## RABH1B – Ras-related protein RABH1b in Arabidopsis thaliana [O80501]

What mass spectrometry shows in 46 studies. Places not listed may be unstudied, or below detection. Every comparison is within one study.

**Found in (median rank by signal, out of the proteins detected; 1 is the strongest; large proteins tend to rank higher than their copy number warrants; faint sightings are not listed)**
root	no. 400 of 5700 (6 studies, 220 to 930)
leaf trichomes	no. 200 of 940 (1 study)
seed	no. 610 of 7800 (1 study)
cultured cells	no. 440 of 3500 (3 studies, 300 to 1200)
leaf epidermis (Arabidopsis thaliana with Fusarium graminearum)	no. 450 of 3600 (1 study)
leaf epidermis	no. 460 of 3700 (1 study)
cell suspension culture	no. 620 of 4800 (1 study)
dry seed	no. 510 of 2800 (1 study)
shoot	no. 650 of 4400 (5 studies, 360 to 1500)
seedling (Arabidopsis thaliana with Actinacidiphila bryophytorum)	no. 780 of 2400 (1 study)
seedling (Arabidopsis thaliana with Actinacidiphila cocklensis)	no. 850 of 2400 (1 study)
seedling	no. 1200 of 4400 (12 studies, middle half 740 to 1800)
rosette	no. 1300 of 4600 (2 studies, 940 to 1700)
whole plant	no. 1600 of 4600 (4 studies, 600 to 5200)
leaf	no. 1200 of 2700 (8 studies, middle half 790 to 1400)

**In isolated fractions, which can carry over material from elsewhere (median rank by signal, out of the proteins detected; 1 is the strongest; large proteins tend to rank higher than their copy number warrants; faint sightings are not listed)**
root, plasma membrane	no. 270 of 4800 (1 study)
cultured cells, clathrin-coated vesicles	no. 270 of 3400 (1 study)
leaf, membranes	no. 360 of 2600 (1 study)
chloroplasts	no. 530 of 3700 (1 study)
seed, monosomes	no. 750 of 6300 (1 study)
seed, polysomes	no. 760 of 5300 (1 study)
inflorescence, nuclei-enriched extract	no. 820 of 3200 (1 study)

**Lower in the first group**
Cvi-0 vs Col-0, imbibed seeds, monosomal fraction [seeds of Arabidopsis thaliana accession Cvi-0 vs seeds of Arabidopsis thaliana accession Col-0]: 1.9× (n=3)

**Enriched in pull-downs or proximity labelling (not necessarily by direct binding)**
SWP73A-YFP pull-down vs YFP-only control [anti-GFP pull-downs from three-week-old Arabidopsis thaliana plants]: 2.3× (n=6)
SWP73B-YFP pull-down vs YFP-only control [anti-GFP pull-downs from three-week-old Arabidopsis thaliana plants]: 2.8× (n=6)